# Equus caballus Isoform of A0A9L0RBA1, Methylmalonyl-CoA mutase, mitochondrial (MMUT)

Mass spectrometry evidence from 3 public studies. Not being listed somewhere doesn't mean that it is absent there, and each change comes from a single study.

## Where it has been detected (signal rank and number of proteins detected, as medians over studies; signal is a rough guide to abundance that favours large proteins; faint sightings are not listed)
• left ventricle | no. 460 of 2700 (1 study)
• left atrium | no. 520 of 2800 (2 studies, 410 to 630)
• right atrium | no. 610 of 3000 (1 study)
• common digital extensor tendon | no. 2000 of 3800 (1 study)
• deep digital flexor tendon | no. 2100 of 3900 (1 study)
• superficial digital flexor tendon | no. 2300 of 4600 (1 study)